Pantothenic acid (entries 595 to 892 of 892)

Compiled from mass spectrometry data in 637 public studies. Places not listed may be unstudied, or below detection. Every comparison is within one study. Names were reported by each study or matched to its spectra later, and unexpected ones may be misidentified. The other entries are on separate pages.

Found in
• cultured cells (Symbiodinium microadriaticum); 1 study
• mixed tissues (Syzygium hancei); 1 study
• plant tissue (Tamarindus indica); 1 study
• blood plasma (Tamiasciurus hudsonicus); 1 study
• whole plant (Taraxacum mongolicum); 1 study
• mixed tissues (Taxus wallichiana); 1 study
• mixed tissues (Toxicodendron succedaneum); 1 study
• cultured cells (Toxoplasma gondii); 1 study
• tachyzoites (Toxoplasma gondii); 1 study
• several tissues (Triticum aestivum); 1 study
• grain (Triticum aestivum); 1 study
• flag leaf (Triticum aestivum); 1 study
• cultured cells (Trypanosoma brucei brucei); 1 study
• plant tissue (Vachellia farnesiana); 1 study
• cultured cells (Veillonella parvula); 1 study
• cultured cells (Vibrio cholerae); 1 study
• seed (Vigna unguiculata); 1 study
• plant tissue (Wisteria sinensis); 1 study
• tadpole (Xenopus tropicalis); 1 study
• tail (Xenopus tropicalis); 1 study
• whole tadpole (Xenopus tropicalis); 1 study
• plant tissue (Zea mays); 1 study
• kernel (Zea mays); 1 study
• several tissues (Zea mays); 1 study
• leaf (Zea mays); 1 study
• endosperm (Zea mays); 1 study
• edible part (Zea mays); 1 study
• gut (microbial community with Mus musculus); 1 study
• small intestine contents (microbial community with Mus musculus); 1 study
• cecal contents (microbial community with Mus musculus); 1 study
• ocean sediment (microbial community); 1 study
• environmental samples (microbial community); 1 study
• stromatolite (microbial community); 1 study
• sewage sludge (microbial community); 1 study
• soil (microbial community); 1 study
• feces (microbial community with Canis lupus); 1 study
• feces (microbial community with Capra hircus); 1 study
• feces (microbial community with Ceratotherium simum); 1 study
• feces (microbial community with Equus quagga); 1 study
• feces (microbial community with Felis chaus); 1 study
• feces (microbial community with Felis margarita); 1 study
• feces (microbial community with Gorilla gorilla); 1 study
• feces (microbial community with Hyaena hyaena); 1 study
• feces (microbial community with Hylobates lar); 1 study
• feces (microbial community with Mandrillus sphinx); 1 study
• feces (microbial community with Nasua nasua); 1 study
• feces (microbial community with Ovis aries); 1 study
• feces (microbial community with Pan troglodytes); 1 study
• feces (microbial community with Panthera leo); 1 study
• feces (microbial community with Panthera pardus); 1 study
• feces (microbial community with Panthera tigris); 1 study
• feces (microbial community with Ursus arctos); 1 study
• feces (microbial community with Ursus thibetanus); 1 study
• feces (microbial community with Varecia variegata); 1 study
• river water (microbial community); 1 study
• sea foam (microbial community); 1 study
• stromatolite mat (microbial community); 1 study
• dental plaque (microbial community with Homo sapiens); 1 study
• open ocean surface seawater (microbial community); 1 study
• feces (microbial community with Canis lupus familiaris); 1 study
• small intestine lumen (microbial community with Homo sapiens); 1 study
• stool (microbial community with Homo sapiens); 1 study
• coastal seawater (microbial community); 1 study
• open ocean seawater (microbial community); 1 study
• sea ice (microbial community); 1 study
• cultured cells (microbial community); 1 study
• infant formula (food metagenome); 1 study
• prepared food (food metagenome); 1 study
• cooked mushrooms (food metagenome); 1 study
• vegetable curry (food metagenome); 1 study
• cultured cells (fungal symbiont); 1 study
• cultured cells (unidentified bacterium (cheese culture strain JB182)); 1 study

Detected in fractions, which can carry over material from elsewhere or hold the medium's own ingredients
• culture medium (Mus musculus); 3 studies
• cultured cells, culture medium (Escherichia coli); 2 studies
• HL-1 cells, culture medium (Mus musculus); 2 studies
• cultured cells, culture medium (Acinetobacter johnsonii); 1 study
• cultured cells, culture medium (Acinetobacter radioresistens); 1 study
• cultured cells, culture medium (Acutalibacter muris); 1 study
• cultured cells, culture medium (Akkermansia muciniphila); 1 study
• egg, polar extract (Apis mellifera); 1 study
• cultured cells, culture medium (Bacteroides caecimuris); 1 study
• cultured cells, culture medium (Bifidobacterium animalis); 1 study
• cultured cells, culture medium (Blautia coccoides); 1 study
• cultured cells, culture medium (Clostridium innocuum); 1 study
• cultured cells, culture medium (Eggerthella lenta); 1 study
• cultured cells, culture medium (Enterocloster clostridioformis); 1 study
• cultured cells, culture medium (Enterococcus faecalis); 1 study
• cultured cells, ethyl acetate extract of culture broth (Escherichia coli); 1 study
• cultured cells, culture medium (Flavonifractor plautii); 1 study
• BeWo cells, culture medium (Homo sapiens); 1 study
• breast milk, fat fraction (Homo sapiens); 1 study
• breast milk, skim fraction (Homo sapiens); 1 study
• cardiac fibroblasts, culture medium (Homo sapiens); 1 study
• BT-474 cells, culture medium (Homo sapiens); 1 study
• culture medium (Homo sapiens); 1 study
• CAR-T cells, culture medium (Homo sapiens); 1 study
• erythrocyte culture medium, culture medium (Homo sapiens); 1 study
• erythrocyte culture medium, culture medium (Homo sapiens with Babesia divergens); 1 study
• neural progenitor cells, culture medium (Homo sapiens); 1 study
• cultured cells, culture medium (Limosilactobacillus reuteri); 1 study
• cultured cells, culture medium (Muribaculum intestinale); 1 study
• C2C12 myotubes, culture medium (Mus musculus); 1 study
• heart interstitial fluid, interstitial fluid (Mus musculus); 1 study
• kidney interstitial fluid, interstitial fluid (Mus musculus); 1 study
• liver interstitial fluid, interstitial fluid (Mus musculus); 1 study
• lung interstitial fluid, interstitial fluid (Mus musculus); 1 study
• mesenchymal stem cells, cytosol (Mus musculus); 1 study
• mesenchymal stem cells, mitochondria (Mus musculus); 1 study
• cultured cells, culture medium (Turicimonas muris); 1 study
• cultured cells, culture medium (Veillonella parvula); 1 study
• fermenting apple juice, particulate matter (microbial community with Malus domestica); 1 study
• fermenting apple juice, supernatant (microbial community with Malus domestica); 1 study
• reactor water, culture medium (microbial community); 1 study

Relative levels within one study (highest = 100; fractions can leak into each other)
• Mus musculus: olfactory bulb 100, cerebellum 75, hypothalamus 42, basal ganglia 37, down to hippocampus 26
• Mus musculus: heart 100, kidney 54, lung 20, liver 8
• Mus musculus: heart interstitial fluid interstitial fluid 100, kidney interstitial fluid interstitial fluid 48, lung interstitial fluid interstitial fluid 11, liver interstitial fluid interstitial fluid 10

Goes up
• antimycin and myxothiazol (24 h) vs ethanol vehicle, in wild-type cells — human 143B osteosarcoma cells — 1.9-fold (n=3)
• MDI differentiation day 2 vs undifferentiated — mouse 3T3-L1 cells — 8.9-fold (n=3)
• MDI differentiation day 4 vs undifferentiated — mouse 3T3-L1 cells — 25-fold (n=3)
• MDI differentiation day 8 vs undifferentiated — mouse 3T3-L1 cells — 13-fold (n=3)
• day 7 of differentiation vs day 0, control siRNA — mouse 3T3-L1 cells — 21-fold (n=3)
• 786-O ccRCC cells vs HK2 renal epithelial cells — human 786-O clear cell renal carcinoma cells cultured in Plasmax with 2.5% FBS vs human HK2 renal proximal tubule epithelial cells cultured in Plasmax with 2.5% FBS — 1.9-fold (n=12)
• ranolazine vs no ranolazine in vemurafenib-resistant cells — human A375 melanoma cells — 4.8-fold (n=4)
• IL-1α plus S3QEL1.2 vs IL-1α alone — primary astrocytes cultured from cortex and hippocampus of postnatal wild-type mice — 1.6-fold (n=4)
• type 1 diabetes (hyperglycemic) vs non-diabetic — blood plasma of non-obese diabetic (NOD) mice — 1.8-fold (n=30)
• Snell dwarf vs normal — plasma of fasted young adult male mice of the Snell line — 1.9-fold (n=6)
• immediately after sprint-interval exercise vs before exercise — blood plasma of untrained adult men in the sprint-interval exercise arm — 5.3-fold (n=10)
• 8% hypoxia for 2 days vs normoxia — serum of mice — 1.7-fold (n=8)
• TgLC vs TgL mice after tamoxifen, both fed — serum of adult mice — 2.6-fold (n=4)
• cachectic vs non-cachectic C26 tumor, both on isocaloric feeding — serum of adult male CD2F1 mice bearing C26 colon carcinoma tumors — 2.1-fold (n=10)
• LPS priming and ATP stimulation vs untreated — bone marrow-derived macrophages from mice, cultured with L929-conditioned medium — 2-fold (n=4)
• 24-month-old vs 3-month-old — brain of male C57BL/6NCrl mice — 1.5-fold (n=7)
• Fasnall (6 h) vs control — brain of adult female NSG mice — 2-fold (n=3)
• 100 µM C75 vs vehicle control (24 h) — human BT-474 breast cancer cells — 1.7-fold (n=3)
• 100 µM C75 vs vehicle control — human BT-474 breast cancer cells — 1.6-fold (n=3)
• cultivar Kasalath (indica) vs cultivar Nipponbare (japonica) — mature seeds (caryopses) of rice — 1.8-fold (n=4)
• 24 h after C. difficile challenge vs before challenge — cecal content of cefoperazone-treated adult C57BL/6 mice — 2.5-fold (n=7)
• 30 h after C. difficile challenge vs before challenge — cecal content of cefoperazone-treated adult C57BL/6 mice — 2.3-fold (n=7)
• five-member bacterial community vs germ-free — cecal contents of adult male Swiss Webster mice — 3.3-fold (n=9)
• six-member bacterial community vs germ-free — cecal contents of adult male Swiss Webster mice — 4.4-fold (n=9)
• conventional microbiota vs germ-free — cecal contents of adult male Swiss Webster mice — 13-fold (n=3)
• Bacteroides thetaiotaomicron mono-colonization vs germ-free — cecal contents of adult male Swiss Webster mice — 4.1-fold (n=4); this study has 2 more such comparisons
• simplified microbiota colonization vs germ-free — cecum content of 12-week-old mice — 7.2-fold (n=8)
• SPF microbiota colonization vs germ-free — cecum content of 12-week-old mice — 13-fold (n=7)
• 14SM colonization vs germ-free, both on fiber-free diet — cecal contents of BALB/c mice colonized with a 14-member synthetic human gut microbiota vs cecal contents of germ-free BALB/c mice — 3.1-fold (n=4)
• 14SM colonization vs germ-free, both on fiber-rich diet — cecal contents of BALB/c mice colonized with a 14-member synthetic human gut microbiota vs cecal contents of germ-free BALB/c mice — 4.2-fold (n=4)
• post-stroke depression model vs sham operation — brain cortex of rats — 1.8-fold (n=6)
• embryonic (E14.5) CSF vs adult female CSF, both fresh — fresh cerebrospinal fluid of CD-1 mice vs fresh cerebrospinal fluid of adult CD-1 mice — 3.3-fold (n=4)
• embryonic (E14.5) CSF vs adult male CSF, both fresh — fresh cerebrospinal fluid of CD-1 mice vs fresh cerebrospinal fluid of adult CD-1 mice — 7.5-fold (n=4)
• embryonic (E14.5) CSF vs adult female CSF, both frozen — frozen cerebrospinal fluid of CD-1 mice vs frozen cerebrospinal fluid of adult CD-1 mice — 5.3-fold (n=4)
• embryonic (E14.5) CSF vs adult male CSF, both frozen — frozen cerebrospinal fluid of CD-1 mice vs frozen cerebrospinal fluid of adult CD-1 mice — 14-fold (n=4)
• streptozotocin-induced type 1 diabetes vs vehicle — cortex of microwave-fixed adult mice — 1.6-fold (n=7)
• LPM virulence-inducing medium (4 h) vs LB rich medium — Salmonella Typhimurium ATCC 14028 cells grown in Luria-Bertani medium — 2.4-fold (n=3)
• Noxa knockdown vs control lentivirus — human cultured cells stably transduced with lentivirus — 1.6-fold (n=3)
• 12 days vs 0 days after inoculation — spent medium from axenic Phaeodactylum tricornutum cultures — 310-fold (n=4)
• Bacteroides caecimuris culture vs uninoculated medium — culture supernatant of Bacteroides caecimuris grown anaerobically in modified BHI broth vs uninoculated modified BHI broth processed like culture supernatants — 1.9-fold (n=4)
• Akkermansia muciniphila culture vs uninoculated medium — culture supernatant of Akkermansia muciniphila grown anaerobically in modified BHI broth vs uninoculated modified BHI broth processed like culture supernatants — 1.6-fold (n=4)
• 0.1% Kleenol 30 vs untreated — cell-free culture broth of Acinetobacter johnsonii 2P08AA grown in 0.2x M9 medium with 25 µM Fe and ethanol — 8.3-fold (n=3)
• MOPS rich medium vs MOPS minimal medium, growth stages pooled — Escherichia coli BW25113 cells grown in MOPS rich medium vs Escherichia coli BW25113 cells grown in MOPS minimal medium with glucose — 6.8-fold (n=12)
• 2 h methionine removal vs 0 h (methionine-supplemented) — met6 knockout Saccharomyces cerevisiae CEN.PK cells — 2.2-fold (n=3)
• 4 h methionine removal vs 0 h (methionine-supplemented) — met6 knockout Saccharomyces cerevisiae CEN.PK cells — 2.4-fold (n=3)
• 2 h after SAM withdrawal vs 0 h — SAM1 SAM2 double-knockout Saccharomyces cerevisiae cells (CEN.PK) — 2.6-fold (n=3)
• 4 h after SAM withdrawal vs 0 h — SAM1 SAM2 double-knockout Saccharomyces cerevisiae cells (CEN.PK) — 3.2-fold (n=3)
• 6 h after SAM withdrawal vs 0 h — SAM1 SAM2 double-knockout Saccharomyces cerevisiae cells (CEN.PK) — 2.5-fold (n=3)
• high-dose P-SSP7 infection vs no virus, 36 h — non-axenic Prochlorococcus MED4 cultures with associated heterotrophic bacteria — 14-fold (n=3)
• high-dose P-SSP7 infection vs no virus, 48 h — non-axenic Prochlorococcus MED4 cultures with associated heterotrophic bacteria — 4.7-fold (n=3)
• 400 µM H2O2 (30 min) vs untreated — Salmonella enterica cells grown in MOPS-glucose minimal medium — 2.5-fold (n=5)
• six-member bacterial community vs germ-free — feces of adult male Swiss Webster mice — 10-fold (n=3)
• conventional microbiota vs germ-free — feces of adult male Swiss Webster mice — 11-fold (n=3)
• Citrobacter portucalensis mono-colonization vs germ-free — feces of adult male Swiss Webster mice — 2.2-fold (n=8)
• Bacteroides thetaiotaomicron mono-colonization vs germ-free — feces of adult male Swiss Webster mice — 5.2-fold (n=4)
• Clostridium sporogenes mono-colonization vs germ-free — feces of adult male Swiss Webster mice — 2.4-fold (n=4)
• age 24 months vs birth — feces of infants and young children — 3.7-fold (n=40)
• Altered Schaedler flora colonization vs germ-free — feces of adult male C57BL/6 mice — 8.4-fold (n=6)
• specific pathogen free microbiota vs germ-free — feces of adult male C57BL/6 mice — 9.7-fold (n=6)
• Altered Schaedler Flora colonization vs germ-free — feces of adult C57BL/6 mice — 6.5-fold (n=7)
• specific-pathogen-free microbiota vs germ-free — feces of adult C57BL/6 mice — 5-fold (n=6)
• aged (28 months) vs young (8 weeks) — gastrocnemius muscle of male C57BL/6J mice — 1.6-fold (n=5)
• TB-peptide after LPS vs LPS alone (3 mg/kg LPS, 18 h) — hearts of young adult (10-week-old) male C57BL/6J mice — 3.8-fold (n=6)
• Fasnall (6 h) vs control — heart of adult female NSG mice — 1.8-fold (n=3)
• SNAT2 knockout (no doxycycline) vs SNAT2 re-expressed (doxycycline) — mouse HY15549 iSNAT2 KPC pancreatic cancer cells (endogenous Slc38a2 deleted, dox-inducible human SLC38A2) — 3.6-fold (n=5)
• DON vs untreated — HY19636 mouse pancreatic ductal adenocarcinoma cells — 1.6-fold (n=3)
• DRP-104 vs untreated — HY19636 mouse pancreatic ductal adenocarcinoma cells — 2.9-fold (n=3)
• indolmycin vs untreated, 88 h after drug administration (second cycle, 44 hpi) — P. falciparum 3D7-infected human erythrocyte cultures — 2.2-fold (n=3)
• Fh1 knockout vs Fh1 floxed, both with Cas9 only — Fh1 floxed mouse kidney epithelial cells expressing Cas9 — 1.8-fold (n=3)
• olaparib (320 uM, 24 h) vs untreated, in resistant cells — human Kuramochi ovarian cancer cells adapted to 320 uM olaparib — 1.5-fold (n=3)
• ketamine anesthesia vs cervical dislocation — liver of adult male C57BL/6J mice — 2-fold (n=8)
• pentobarbital anesthesia vs cervical dislocation — liver of adult male C57BL/6J mice — 2.5-fold (n=8)
• Pseudomonas aeruginosa sepsis (18 h) vs saline infusion — liver of pigs — 2.7-fold (n=9)
• hyperoxia (>95% O2) vs room air, saline-treated — lungs of adult female C3H/HeN mice — 1.8-fold (n=3)
• hyperoxia (>95% O2) vs room air, saline-treated — lungs of adult female C57BL/6 mice — 2.3-fold (n=3)
• hyperoxia (>95% O2) vs room air, saline-treated — lungs of adult male C57BL/6 mice — 2-fold (n=3)
• squamous cell carcinoma vs adenocarcinoma — resected lung tumours from patients with lung cancer — 1.6-fold (n=16)
• SHIN1 (1.25 uM) vs vehicle, both in 2000 nM folic acid — mouse erythroleukemia (MEL) cells — 3.5-fold (n=3)
• 100 nM folic acid for 4 days vs 2,000 nM folic acid — mouse erythroleukemia (MEL) cells in culture — 1.8-fold (n=4)
• 100 nM folic acid for 6 days vs 2,000 nM folic acid — mouse erythroleukemia (MEL) cells in culture — 1.9-fold (n=3)
• 100 nM folic acid for 8 days vs 2,000 nM folic acid — mouse erythroleukemia (MEL) cells in culture — 1.8-fold (n=3)
• GF109203X vs vehicle, both at 2000 nM folic acid — mouse erythroleukemia (MEL) cells — 1.7-fold (n=4)
• ALDH inhibitor compound 773 (8 h) vs untreated control — human OvCAR8 ovarian cancer cells — 2.7-fold (n=3)
• Tug1 knockdown vs pLKO control — differentiated mouse podocyte cell line cells — 1.9-fold (n=3)
• BCS with CuCl2 rescue vs BCS alone — human SEM leukemia cells — 1.8-fold (n=3)
• mdx/mTR vs wild type — tibialis anterior muscle of mice — 2.4-fold (n=6)
• 8 weeks of endurance training vs sedentary control — vastus lateralis muscle of adult female F344 rats — 1.6-fold (n=5)
• malnourished diet vs control isocaloric diet — small intestinal fecal contents from female C57BL/6 mice — 4.4-fold (n=4)
• maturity period vs expansion period — son bulbs of field-grown Corydalis yanhusuo — 2.6-fold (n=3)
• E8I-Cre ATF4 transgene expression vs no-Cre control — CD3/CD28-activated OT-1 T cells from mouse splenocytes — 1.7-fold (n=4)
• ginsenosides (0.25 mg/mL, 12 h) vs untreated — cultured human tumor cells — 1.9-fold (n=6)
• radiation plus nanoparticle therapy vs radiation alone — Gr1-positive tumor-associated myeloid cells isolated by magnetic beads from brain tumors of glioma-bearing mice — 2.1-fold (n=3)
• cows with metritis vs matched cows without metritis, on the day of metritis diagnosis — uterine fluid of Holstein dairy cows — 2.8-fold (n=52)

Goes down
• dimethyl-α-KG vs none, Idh3b siRNA, day 7 of differentiation — mouse 3T3-L1 cells — 1.7-fold (n=3)
• vemurafenib-resistant vs parental — human A375 melanoma cells — 7.1-fold (n=4)
• LPS vs saline, 8 h after administration — blood plasma of lactating Holstein cows given a triglyceride infusion and fasted for 16 h — 2.8-fold (n=5)
• low-fiber purified diet vs chow, both with anti-PD-1 — serum of female C57BL/6J mice bearing subcutaneous tumors — 1.6-fold (n=8)
• 20 mM dimethylmalonate vs untreated — human BT-474 breast cancer cells — 2.8-fold (n=3)
• 0.05 µM rotenone vs untreated (24 h) — human BT-474 breast cancer cells — 1.6-fold (n=3)
• 0.1 µM rotenone vs untreated (24 h) — human BT-474 breast cancer cells — 1.8-fold (n=3)
• 1 µM rotenone vs untreated (24 h) — human BT-474 breast cancer cells — 2-fold (n=3)
• 2 µM rotenone vs untreated (24 h) — human BT-474 breast cancer cells — 2-fold (n=3); this study has 3 more such comparisons
• 5 µM Fasnall vs vehicle — human BT-474 breast cancer cells — 1.7-fold (n=3)
• 10 µM Fasnall vs vehicle — human BT-474 breast cancer cells — 1.8-fold (n=3)
• 20 µM Fasnall vs vehicle — human BT-474 breast cancer cells — 1.8-fold (n=3)
• 40 µM Fasnall vs vehicle — human BT-474 breast cancer cells — 2.1-fold (n=3)
• 40 uM Fasnall vs untreated — human BT-474 breast cancer cells (intracellular metabolites) — 2.4-fold (n=3)
• tamoxifen (24 h, FOXO1-ER activation) vs vehicle — C2C12 myoblasts expressing FOXO1-estrogen receptor fusion protein — 3-fold (n=3)
• G6pd knockout vs G6pd control — activated splenic naive CD8+ T cells from male C57BL/6J mice, cultured with anti-CD3, anti-CD28 and IL-2 for 24 h — 1.8-fold (n=3)
• metronidazole vs placebo, both on high-fat diet — cecal contents of 129S1/SvImJ mice — 1.8-fold (n=4)
• vancomycin vs placebo, both on high-fat diet — cecal contents of 129S1/SvImJ mice — 5.4-fold (n=4)
• metronidazole vs placebo, both on high-fat diet — cecal contents of 129S6/SvEvTac mice — 2.7-fold (n=4)
• vancomycin vs placebo, both on high-fat diet — cecal contents of 129S6/SvEvTac mice — 2.2-fold (n=4); this study has 2 more such comparisons
• amoxicillin vs vehicle — luminal contents of the cecum of C57BL/6 mice — 5.9-fold (n=6)
• amoxicillin vs vehicle — luminal contents of the colon of C57BL/6 mice — 3.2-fold (n=5)
• pSymA deletion vs wild type — intracellular metabolites of Sinorhizobium meliloti Rm2011 cells grown in M9 minimal medium with sucrose — 2-fold (n=5)
• pSymB deletion vs wild type — intracellular metabolites of Sinorhizobium meliloti Rm2011 cells grown in M9 minimal medium with sucrose — 3.3-fold (n=5)
• pSymA and pSymB double deletion vs wild type — intracellular metabolites of Sinorhizobium meliloti Rm2011 cells grown in M9 minimal medium with sucrose — 4.6-fold (n=5)
• 5% D-tagatose vs no D-tagatose, both with 0.2% glucose — Streptococcus gordonii DL1 cells grown in chemically defined medium with 0.2% glucose — 2-fold (n=4)
• Clostridium innocuum culture vs uninoculated medium — culture supernatant of Clostridium innocuum grown anaerobically in modified BHI broth vs uninoculated modified BHI broth processed like culture supernatants — 9.1-fold (n=4)
• Enterococcus faecalis culture vs uninoculated medium — culture supernatant of Enterococcus faecalis grown anaerobically in modified BHI broth vs uninoculated modified BHI broth processed like culture supernatants — 3.1-fold (n=4)
• Flavonifractor plautii culture vs uninoculated medium — culture supernatant of Flavonifractor plautii grown anaerobically in modified BHI broth vs uninoculated modified BHI broth processed like culture supernatants — 1.8-fold (n=4)
• Enterocloster clostridioformis culture vs uninoculated medium — culture supernatant of Enterocloster clostridioformis grown anaerobically in modified BHI broth vs uninoculated modified BHI broth processed like culture supernatants — 1.6-fold (n=4)
• AB8n2 culture vs uninoculated medium, both with 10 mM acetate at 50 h — culture supernatant of Eggerthella lenta in defined EDM1 medium — 5.5-fold (n=3)
• Valencia culture vs uninoculated medium, both with 10 mM acetate at 50 h — culture supernatant of Eggerthella lenta in defined EDM1 medium — 7.6-fold (n=3)
• 10 mM acetate vs 0 mM acetate in AB8n2 cultures at 50 h — culture supernatant of Eggerthella lenta in defined EDM1 medium — 8.6-fold (n=3)
• 10 mM acetate vs 0 mM acetate in Valencia cultures at 50 h — culture supernatant of Eggerthella lenta in defined EDM1 medium — 14-fold (n=3); this study has 3 more such comparisons
• 48 h vs 6 h of growth in BHI-R medium — anaerobic liquid cultures of Eggerthella lenta (cells and medium) — 14-fold (n=3)
• 48 h vs 6 h of growth in CHG-R medium — anaerobic liquid cultures of Eggerthella lenta (cells and medium) — 3.8-fold (n=3)
• 48 h vs 6 h of growth in Mega medium — anaerobic liquid cultures of Fusobacterium nucleatum (cells and medium) — 1.8-fold (n=3)
• amoxicillin vs vehicle — luminal contents of the distal small intestine of C57BL/6 mice — 3.3-fold (n=6)
• clindamycin with placebo (days 26-28) vs baseline — feces of healthy adult domestic shorthair cats — 3.8-fold (n=8)
• clindamycin with synbiotic (days 26-28) vs baseline — feces of healthy adult domestic shorthair cats — 4-fold (n=8)
• Crohn's disease vs non-IBD controls — human stool samples — 2-fold (n=56)
• ulcerative colitis vs non-IBD controls — human stool samples — 1.9-fold (n=56)
• high-cellulose purified diet vs low-fiber purified diet, both with anti-PD-1 — feces of female C57BL/6J mice bearing subcutaneous tumors — 3.4-fold (n=6)
• Fh1 knockout vs Fh1fl/fl, both with non-targeting siRNA — mouse Fh1-/- kidney-derived cell clones CL1 and CL19 vs mouse Fh1fl/fl kidney-derived cells — 1.7-fold (n=5)
• high temperature vs control temperature, 7 days — flag leaves of stay-green bread wheat genotype — 2.4-fold (n=6)
• high temperature vs control temperature, 10 days — flag leaves of stay-green bread wheat genotype — 2.5-fold (n=6)
• 7 days hindlimb immobilization vs control — gastrocnemius muscle of 11-week-old male C57BL/6J mice — 3.8-fold (n=4)
• 48 h fasting vs control — gastrocnemius muscle of 4-month-old male C57BL/6J mice — 4.4-fold (n=4)
• human amylin transgenic (HIP) vs wild type — heart tissue of 1-year-old rats — 2.4-fold (n=8)
• LPS (3 mg/kg, 18 h) vs sham control — hearts of young adult (10-week-old) male C57BL/6J mice — 2.6-fold (n=6)
• CHCHD10 S59L/+ knock-in vs wild type — heart of symptomatic mice — 1.9-fold (n=12)
• R92W-TnT hypertrophic cardiomyopathy mutant vs control — heart tissue of mice from the R92W-TnT hypertrophic cardiomyopathy model line — 2.6-fold (n=8)
• atovaquone (10x IC50, 2.5 h) vs untreated — MACS-purified trophozoite-stage Plasmodium falciparum-infected red blood cells from culture — 1.6-fold (n=3)
• FDX2 loss (doxycycline withdrawal for 5 days) vs FDX2 expressed (with doxycycline) — human JHOC5 ovarian cancer cells with doxycycline-inducible FDX2 knockout — 1.8-fold (n=4)
• low pH (7.45) vs ambient pH (7.85), both at ambient oxygen — juvenile Dungeness crabs — 1.5-fold (n=15)
• 1000 nM methotrexate (24 h) vs vehicle — human K562 cells — 1.6-fold (n=10)
• 100 nM folic acid for 4 days vs 2,000 nM folic acid — human K562 cells — 1.6-fold (n=4)
• ischemia-reperfusion injury vs sham — kidney of adult male C57BL/6 mice 21 days after unilateral renal surgery — 2.8-fold (n=4)
• olaparib-resistant (T320) vs drug-naive parental, both off drug — human Kuramochi ovarian cancer cells adapted to 320 uM olaparib vs human Kuramochi ovarian cancer cells, drug-naive parental — 5.9-fold (n=3)
• CID661578 (10 µM, 24 h) vs DMSO — whole 5 dpf zebrafish larvae (pools of 10) — 2.4-fold (n=6)
• CDAHFD for 12 weeks vs standard chow diet — liver of adult male C57BL/6J mice — 1.9-fold (n=6)
• CSF1-Fc vs saline, both after 24 h fast — liver of adult male C57BL/6J mice — 1.9-fold (n=4)
• high-fat diet with 1.5% BHA vs high-fat diet alone — liver of adult male and female C57BL/6J mice — 3.6-fold (n=14)
• Fasnall (6 h) vs control — liver of adult female NSG mice — 1.6-fold (n=3)
• beta-thalassemia (Hbbth3/+) vs wild type — liver macrophages from adult female mice — 3-fold (n=11)
• hypoxia vs normoxia — mitochondrial fraction of mouse bone marrow mesenchymal stem cells, cultured — 1.6-fold (n=4)
• Prdx2 knockout vs wild type, biotin-labelled cells at 20 days — red blood cells of adult male C57BL/6 mice — 2.2-fold (n=4)
• 20 days vs 8 days after biotin labelling, Prdx2 knockout biotin-labelled cells — red blood cells of adult male C57BL/6 mice — 3.3-fold (n=4)
• pasture-finished vs grain-finished — cooked pectoralis profundus muscle of Black Angus cattle — 1.7-fold (n=18)
• ASCL1-high neuroendocrine floaters vs ASCL1-low non-neuroendocrine stickers — small cell lung cancer cells derived from Rb1/Trp53 floxed (RP) mouse tumours — 1.8-fold (n=10)
• Berkeley sickle cell disease model vs wild type — spleen of aged C57BL/6 mice — 1.6-fold (n=8)
• 24 h after tail amputation vs 0 h after amputation — tail tissue of Xenopus tropicalis tadpoles (stage 41-43) — 1.6-fold (n=8)
• conventional microbiota vs germ-free — urine of adult male Swiss Webster mice — 7.9-fold (n=3)
• Clostridium sporogenes mono-colonization vs germ-free — urine of adult male Swiss Webster mice — 2.5-fold (n=3)
• last week before death vs more than 12 weeks before death — urine of patients with lung cancer — 1.9-fold (n=26)
• males vs females, both 5 days old — whole adult Drosophila melanogaster flies — 2.5-fold (n=3)
• PXO99 infection vs mock, in plants with Xa21 — rice Oryza sativa Japonica cultivar Taipei 309 plants carrying the Xa21 transgene — 3.9-fold (n=6)

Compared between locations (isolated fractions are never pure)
• cerebellum vs cerebral cortex, both 16 weeks old — Mus musculus — 2-fold higher (n=16)
• cerebellum vs cerebral cortex — brain regions of 92-week-old wild-type C57BL/6N mice — 2.1-fold higher (n=16)
• kidney vs liver — Mus musculus — 7.3-fold higher (n=3)
• kidney vs heart — Mus musculus — 2.6-fold lower (n=8)
• kidney vs heart interstitial fluid — Mus musculus interstitial fluid — 2.5-fold lower (n=8)
• liver vs kidney — Mus musculus — 16-fold lower (n=3)
• liver vs heart — Mus musculus — 13-fold lower (n=8)
• liver vs heart interstitial fluid — Mus musculus interstitial fluid — 13-fold lower (n=8)
• lung vs heart — Mus musculus — 5.7-fold lower (n=7)
• lung vs heart interstitial fluid — Mus musculus interstitial fluid — 6.8-fold lower (n=8)
• olfactory bulb vs cerebral cortex — brain regions of 92-week-old wild-type C57BL/6N mice — 3-fold higher (n=15)
• tumor interstitial fluid vs plasma — Mus musculus — 1.6-fold lower (n=14)